# Ubiquitin-like protein, putative (PF3D7_0922100) in Plasmodium falciparum

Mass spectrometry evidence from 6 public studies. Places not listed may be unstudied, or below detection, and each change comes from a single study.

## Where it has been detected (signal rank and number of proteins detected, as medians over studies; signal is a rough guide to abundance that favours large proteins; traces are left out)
• gametocytes | rank 310 of 4300 (1 study)
• asexual blood stage (Plasmodium falciparum with Homo sapiens) | rank 570 of 5900 (1 study)
• cultured cells | rank 490 of 3800 (2 studies, 480 to 510)
• cultured cells (Plasmodium falciparum with Homo sapiens) | rank 800 of 2500 (1 study)
• stage V gametocytes | rank 830 of 2300 (1 study)

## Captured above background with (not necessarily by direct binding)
• PfSAMS-GFP-BirA pull-down vs wild-type NF54 control pull-down [streptavidin pull-downs from schizont-stage Plasmodium falciparum NF54 parasites cultured in human erythrocytes]: 2.6x (n=3)